**PUSL1 tRNA pseudouridine synthase-like 1, Homo sapiens**

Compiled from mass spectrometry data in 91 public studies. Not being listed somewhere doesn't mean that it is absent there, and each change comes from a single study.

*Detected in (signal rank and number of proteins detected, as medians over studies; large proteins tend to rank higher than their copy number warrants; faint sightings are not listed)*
PSN1 cells	rank 830 of 8900 (1 study)
HEK293 Flp-In cells	rank 2500 of 8400 (1 study)
anterior lens capsule	rank 2400 of 5500 (1 study)
MD55A3 cells	rank 3600 of 7700 (1 study)
sperm	rank 3500 of 6800 (2 studies, 2600 to 4400)
MCF7 cells	rank 4000 of 8300 (2 studies, 2900 to 5200)
OVCAR-3 cells	rank 3900 of 7300 (1 study)
hepatocytes	rank 3300 of 5200 (1 study)
PC-3 cells	rank 4200 of 8300 (2 studies, 4100 to 4400)
D283 Med cells	rank 4600 of 9600 (1 study)
A549 cells	rank 4200 of 7900 (1 study)
embryonic stem cells	rank 4000 of 7200 (1 study)
HepG2 cells	rank 4300 of 8200 (3 studies, 4200 to 5100)
HT-1080 cells	rank 4400 of 8200 (1 study)
CD4+ T cells	rank 4300 of 7700 (1 study)
proximal tubular epithelial cells	rank 3900 of 6400 (1 study)
Merkel cell carcinoma xenograft tumor (Homo sapiens with Mus musculus)	rank 5100 of 11000 (1 study)
HCT116 cells	rank 4600 of 8300 (5 studies, 4200 to 5400)
LS180 cells	rank 5400 of 11000 (1 study)
OV231 cells	rank 4400 of 7200 (1 study)
kidney	rank 4200 of 6400 (1 study)
LP-1 cells	rank 4700 of 8100 (1 study)
patient-derived tumoroids	rank 4300 of 6600 (1 study)
VL-17A cells	rank 4100 of 6100 (1 study)
HPAC cells	rank 4100 of 6100 (1 study)
trophectoderm-like cells	rank 5100 of 8600 (1 study)
LNCaP AI cells	rank 4500 of 6700 (1 study)
induced pluripotent stem cells	rank 4900 of 8000 (3 studies, 4300 to 6300)
JJN-3 cells	rank 5100 of 8400 (1 study)
SU.86.86 cells	rank 4900 of 7900 (1 study)
OPM-2 cells	rank 5000 of 8100 (1 study)
cultured cancer cells	rank 5100 of 8300 (1 study)
BT-20 cells	rank 5100 of 8100 (1 study)
HAP1 cells	rank 5200 of 8500 (2 studies, 5100 to 5300)
K562 cells	rank 5000 of 8000 (2 studies, 4200 to 5900)
H441 cells	rank 4900 of 7600 (1 study)
HEK293 cells	rank 5100 of 8200 (4 studies, 4600 to 7000)
BLM cells	rank 5000 of 7700 (1 study)
Flp-In 293 cells	rank 5000 of 7700 (1 study)
gastric cancer cell lines	rank 4900 of 7500 (1 study)
colon organoids	rank 5000 of 7500 (1 study)
Calu-3 cells	rank 4900 of 7400 (1 study)
MDA-MB-468 cells	rank 5500 of 8800 (2 studies, 4600 to 6400)
SK-MEL-28 cells	rank 6100 of 11000 (1 study)
Huh7 cells	rank 5500 of 8600 (4 studies, 4100 to 7100)
Calu-3 cells (Homo sapiens with Severe acute respiratory syndrome coronavirus 2)	rank 5100 of 7400 (1 study)
embryoid bodies	rank 5900 of 9500 (1 study)
HEK293T cells	rank 5600 of 8300 (2 studies, 5500 to 5700)
HaCaT cells	rank 5700 of 8400 (1 study)
MDA-MB-231 cells	rank 6100 of 9500 (2 studies, 5800 to 6400)
NCI-H929 cells	rank 5800 of 8500 (1 study)
kidney tubular epithelial cells	rank 6000 of 9200 (1 study)
T-REx-293 cells	rank 6000 of 8900 (1 study)
SW480 cells	rank 5900 of 8500 (1 study)
lung	rank 6100 of 8800 (1 study)
iPSC-derived macrophages	rank 6200 of 9100 (1 study)
iPSC-derived cardiomyocytes	rank 6900 of 11000 (1 study)

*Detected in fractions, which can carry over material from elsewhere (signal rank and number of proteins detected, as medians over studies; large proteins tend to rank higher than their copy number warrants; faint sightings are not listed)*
K562 cells, mitochondria	rank 800 of 3100 (1 study)

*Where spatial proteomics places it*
mitochondrion	Flp-In 293 cells, HEK293 cells
plasma membrane	HCC827 cells
endoplasmic reticulum, including peroxisome	NCI-H322 cells

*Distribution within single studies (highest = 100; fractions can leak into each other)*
SK-BR-3 cells 100, MCF7 cells 66, HCC1937 cells 56, HCC1954 cells 55, down to HCC1569 cells 28
BT-20 cells 100, MCF7 cells 85, HCC1419 cells 83, CAL-51 cells 75, down to HCC38 cells 49
fractions of MDA-MB-231 cells: motile vesicles 100, blebbisomes 77, large extracellular vesicles 16, small extracellular vesicles 14

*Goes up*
human A375 melanoma cells; riboflavin-deficient vs 1 µM riboflavin medium, 144 h: 1.5x (n=5)
primary normal human bronchial epithelial cells (NHBE) grown in culture; SARS-CoV-2 infection vs mock, both vehicle-treated: quantified only in SARS-CoV-2 vehicle (n=6)
cultured human cells; FBL knockdown vs scrambled control, 48 h: 1.4x (n=3)
human HEK293 cells; MFN2-FLAG re-expression vs MFN2 knockout: 2x (n=5)
human HMC3 microglial cells; narciclasine (24 h) vs DMSO: 1.9x (n=3)
human HMC3 microglial cells; Torin2 (24 h) vs DMSO: 1.6x (n=3)
NP-40-insoluble fraction of human IMR90 lung fibroblasts; replicative senescent vs proliferative: 1.5x (n=4)
human iPSC-derived cells carrying doxycycline-inducible NGN2, cultured feeder-free; day 7 of neuronal induction vs undifferentiated iPSCs: 1.6x (n=3)
human iPSC-derived cells carrying doxycycline-inducible NGN2, cultured feeder-free; day 14 of neuronal induction vs undifferentiated iPSCs: 1.7x (n=3)
human Ff-I01 iPSCs differentiated into hepatocyte-like cells in 2D culture; day 17 of differentiation vs day 0 iPSCs: 2.5x (n=2)
human LNCaP prostate cancer cells vs human RWPE-1 benign prostate epithelial cells; LNCaP prostate cancer cells vs benign RWPE-1 cells, both in MEM: 2.1x (n=3)
human PaTu-8988T pancreatic cancer cells; 5 uM brequinar (24 h) vs DMSO: 1.4x (n=3)
human PC3 prostate cancer cells vs human RWPE-1 benign prostate epithelial cells; PC3 prostate cancer cells vs benign RWPE-1 cells, both in MEM: 2.3x (n=3)
human U251 glioblastoma cells under continuous temozolomide treatment; temozolomide for 6 days vs untreated: 2.1x (n=5)

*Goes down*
human CHLA-10 Ewing sarcoma cells with doxycycline-inducible EWSR1-FLI1 shRNA; doxycycline-induced EWSR1-FLI1 knockdown vs untreated: 1.7x (n=3)
human HCT116 cells; indisulam (24 h) vs DMSO: 1.9x (n=6)
human HEK293 cells; MFN2 knockout vs wild type: 1.9x (n=5)
human HEK293 cells; ATP5F1B knockout vs wild type: 1.9x (n=3)
human HEK293T cells; MLN4924 (2 µM, 24 h) vs DMSO: 1.5x (n=3)
human HEK293T cells; chronic heat stress 39 °C for 1 day vs 37 °C, wild type: 1.6x (n=3)
human HEK293T cells; chronic heat stress 39 °C for 4 days vs 37 °C, wild type: 3.7x (n=3)
human HEK293T cells; chronic heat stress 39 °C for 4 days vs 37 °C, Hsp90α knockout: 1.7x (n=3)
human HEK293T cells; chronic heat stress 39 °C for 4 days vs 37 °C, Hsp90β knockout: 1.8x (n=3)
human HEK293T cells; DMAC1 knockout vs wild type: quantified only in wild type (n=3)
H9 human embryonic stem cells differentiating into induced neurons by NGN2 induction; day 1 vs day 0 of neuronal differentiation: 1.4x (n=2)
H9 human embryonic stem cells differentiating into induced neurons by NGN2 induction; day 2 vs day 0 of neuronal differentiation: 1.4x (n=2)
H9 human embryonic stem cells differentiating into induced neurons by NGN2 induction; day 4 vs day 0 of neuronal differentiation: 1.6x (n=2)
H9 human embryonic stem cells differentiating into induced neurons by NGN2 induction; day 6 vs day 0 of neuronal differentiation: 2.7x (n=2); this study has 3 more such comparisons
human OCI-Ly18 diffuse large B cell lymphoma cells; DOT1L inhibitor plus EZH2 inhibitor vs DMSO: 7.8x (n=4)
human OCI-Ly8 diffuse large B cell lymphoma cells; EZH2 inhibitor vs DMSO: 2.2x (n=4)
human OCI-Ly8 diffuse large B cell lymphoma cells; DOT1L inhibitor plus EZH2 inhibitor vs DMSO: 2x (n=4)

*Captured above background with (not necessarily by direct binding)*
anti-p62 immunoprecipitates from human A549 cells vs IgG control immunoprecipitates from human A549 cells; p62 pull-down vs IgG control, untreated cells: 22x (n=4)
anti-Strep pull-downs from human HEK293 Flp-In T-REx cells inducibly expressing SH-tagged bait; SH-SZT2 pull-down (starved) vs SH-GFP pull-down: quantified only in SZT2 starved (n=6)
GFP-Trap pull-downs from human HEK293 cells overexpressing EGFP-tagged constructs; EGFP-MAST1 truncation mast27 pull-down vs EGFP alone: quantified only in MAST1 trunc 27 (n=3)
GFP-Trap pull-downs from human HEK293 cells overexpressing EGFP-tagged constructs; EGFP-MAST1 truncation mast116 pull-down vs EGFP alone: quantified only in MAST1 trunc 116 (n=3)
anti-FLAG pull-downs from human HEK293T cells; FLAG-USP19 pull-down vs FLAG-MXRA8 pull-down: 5.4x (n=4)
anti-FLAG pull-downs from human HEK293T cells; Flag-YTHDC1 pull-down vs empty vector pull-down: 5.1x (n=3)

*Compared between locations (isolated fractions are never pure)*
Homo sapiens CD4+ T cells; nucleus vs cytosol, resting cells: 5x higher (n=3)
Homo sapiens CD4+ T cells; membrane/organelle fraction vs cytosol, resting cells: 4.8x higher (n=3)
Homo sapiens HEK293F cells; nuclear fraction vs cytoplasmic fraction: quantified only in nucleus input (n=4)
extracellular vesicles from human MDA-MB-231 breast cancer cells; MoVes vs small EVs: 7.1x higher (n=3)

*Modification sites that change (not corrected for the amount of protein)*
S199 phosphorylation (Q8N0Z8): human cardiac myocytes (HCM) in culture; 10% serum (10 min) vs untreated: 2.8x lower (n=4)